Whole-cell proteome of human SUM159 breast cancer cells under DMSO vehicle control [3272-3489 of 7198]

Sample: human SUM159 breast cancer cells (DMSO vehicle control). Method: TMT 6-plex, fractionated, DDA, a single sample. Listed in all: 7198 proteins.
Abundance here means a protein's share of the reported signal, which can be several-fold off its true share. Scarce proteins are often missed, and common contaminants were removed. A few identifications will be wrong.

• TNRC18; 58 ppm
• TACO1; 58 ppm
• FKBP11; 58 ppm
• OTUB1; 58 ppm
• CEP43; 58 ppm
• DRG2; 58 ppm
• SH3BGRL3; 58 ppm
• ARHGAP12; 58 ppm
• LIMD1; 58 ppm
• TSC2; 58 ppm
• ARHGAP17; 58 ppm
• NCEH1; 58 ppm
• SMARCD1; 58 ppm
• HSPA1L; 58 ppm
• PTCD2; 58 ppm
• NAV2; 58 ppm
• PDP1; 58 ppm
• EEF2K; 58 ppm
• ADARB1; 58 ppm
• PRKAB1; 58 ppm
• SENP1; 58 ppm
• SRI; 58 ppm
• MXRA7; 58 ppm
• MSH3; 58 ppm
• SDC4; 58 ppm
• MRPS28; 58 ppm
• TICAM2; 58 ppm
• MORC2; 58 ppm
• SLC38A2; 58 ppm
• RAI1; 58 ppm
• ADISSP; 58 ppm
• SFSWAP; 57 ppm
• FOXRED1; 57 ppm
• VRK2; 57 ppm
• IQGAP3; 57 ppm
• TRAPPC5; 57 ppm
• USP28; 57 ppm
• CHTOP; 57 ppm
• YTHDF1; 57 ppm
• COPS7A; 57 ppm
• EPB41L1; 57 ppm
• ABRAXAS2; 57 ppm
• AGPAT3; 57 ppm
• ZC3HC1; 57 ppm
• DHPS; 57 ppm
• DHCR7; 57 ppm
• DLG1; 57 ppm
• PMVK; 57 ppm
• SPR; 57 ppm
• POGLUT1; 57 ppm
• EPPK1; 57 ppm
• POFUT2; 57 ppm
• RPP25L; 57 ppm
• NHSL3; 57 ppm
• HIVEP2; 57 ppm
• POLR3G; 57 ppm
• GRB10; 56 ppm
• MTERF3; 56 ppm
• GUF1; 56 ppm
• LAMTOR3; 56 ppm
• TRIM32; 56 ppm
• ICE1; 56 ppm
• CASP7; 56 ppm
• ZMYM3; 56 ppm
• MRPL10; 56 ppm
• RNASEH2B; 56 ppm
• CEP170B; 56 ppm
• ELP3; 56 ppm
• PNISR; 56 ppm
• VTA1; 56 ppm
• HIRIP3; 56 ppm
• OSGEPL1; 56 ppm
• F5H5P2 (2-oxoisovalerate dehydrogenase subunit alpha); 56 ppm
• PEX3; 56 ppm
• LATS1; 56 ppm
• CCNB2; 56 ppm
• SPC24; 56 ppm
• MRPL54; 56 ppm
• WDR26; 56 ppm
• YJU2; 56 ppm
• MTFP1; 56 ppm
• TRAPPC2L; 56 ppm
• RABGGTA; 56 ppm
• MCU; 56 ppm
• DCXR; 56 ppm
• KGD4; 56 ppm
• HERC1; 56 ppm
• ZFC3H1; 56 ppm
• SKA3; 56 ppm
• FASTKD5; 56 ppm
• NCAPH2; 56 ppm
• WRNIP1; 56 ppm
• SMG8; 56 ppm
• RAB3D; 56 ppm
• ROBO1; 56 ppm
• PELO; 56 ppm
• LSM14B; 56 ppm
• ASAP1; 56 ppm
• CD81; 56 ppm
• GATB; 56 ppm
• TRAFD1; 55 ppm
• PRPS2; 55 ppm
• NUDT1; 55 ppm
• ATG2B; 55 ppm
• E9PCH4 (Rap guanine nucleotide exchange factor 6); 55 ppm
• EARS2; 55 ppm
• PRORP; 55 ppm
• ATP11C; 55 ppm
• EIF4EBP1; 55 ppm
• FAM83H; 55 ppm
• BUD13; 55 ppm
• NAA16; 55 ppm
• C1GALT1; 55 ppm
• TANC2; 55 ppm
• NOP10; 55 ppm
• IPO11; 55 ppm
• ADAM10; 55 ppm
• ARL6IP4; 55 ppm
• TLK2; 55 ppm
• PEX6; 55 ppm
• SARS2; 55 ppm
• NDUFS2; 55 ppm
• CEP192; 55 ppm
• BTF3L4; 55 ppm
• WASHC3; 55 ppm
• HDHD5; 55 ppm
• IGBP1; 55 ppm
• TIMM23B; 55 ppm
• PUS7L; 55 ppm
• TMEM87A; 55 ppm
• HCCS; 55 ppm
• RAB31; 55 ppm
• NIF3L1; 55 ppm
• TIMM9; 54 ppm
• COPS8; 54 ppm
• DUSP23; 54 ppm
• DLGAP4; 54 ppm
• SLMAP; 54 ppm
• TFB1M; 54 ppm
• GPATCH1; 54 ppm
• NF2; 54 ppm
• NT5DC2; 54 ppm
• SUMF2; 54 ppm
• NDUFB5; 54 ppm
• PLXNB2; 54 ppm
• NOL12; 54 ppm
• TDP1; 54 ppm
• ALG1; 54 ppm
• USP13; 54 ppm
• RHOG; 54 ppm
• MRPS18C; 54 ppm
• GTF3C2; 54 ppm
• MIEN1; 54 ppm
• CHEK1; 54 ppm
• PCNT; 54 ppm
• MYO19; 54 ppm
• UBA5; 54 ppm
• MRPS16; 54 ppm
• DPM1; 54 ppm
• STEAP3; 54 ppm
• MMGT1; 54 ppm
• SH3BGRL; 54 ppm
• STX4; 54 ppm
• BAIAP2L1; 54 ppm
• SETD7; 54 ppm
• CXorf38; 53 ppm
• ERLEC1; 53 ppm
• SLIT2; 53 ppm
• CHD7; 53 ppm
• SNX4; 53 ppm
• GEMIN6; 53 ppm
• MKLN1; 53 ppm
• RBM42; 53 ppm
• RNGTT; 53 ppm
• SMAD3; 53 ppm
• MT-CO2; 53 ppm
• GIPC1; 53 ppm
• QTRT1; 53 ppm
• TIGAR; 53 ppm
• PPP2CA; 53 ppm
• DVL2; 53 ppm
• WRN; 53 ppm
• SLC7A1; 53 ppm
• SLC2A1; 53 ppm
• ZNRD2; 53 ppm
• EDRF1; 53 ppm
• UBE2Q1; 53 ppm
• SDR39U1; 53 ppm
• NFU1; 53 ppm
• EXOSC6; 53 ppm
• STEEP1; 53 ppm
• PRCC; 53 ppm
• SKA1; 53 ppm
• LRRFIP2; 53 ppm
• WBP4; 52 ppm
• RHOT2; 52 ppm
• HARS2; 52 ppm
• NUB1; 52 ppm
• CSTF2T; 52 ppm
• EHHADH; 52 ppm
• ODF2; 52 ppm
• RPS15A; 52 ppm
• POLE; 52 ppm
• ZEB1; 52 ppm
• BACC1; 52 ppm
• MGA; 52 ppm
• USP1; 52 ppm
• USE1; 52 ppm
• BCKDHB; 52 ppm
• DNAJB6; 52 ppm
• CHUK; 52 ppm
• TAMM41; 52 ppm
• ASCC1; 52 ppm
• PLEK2; 52 ppm
• ELMSAN1; 52 ppm
• MPHOSPH6; 52 ppm
• CCDC90B; 52 ppm
• MAGEC1; 52 ppm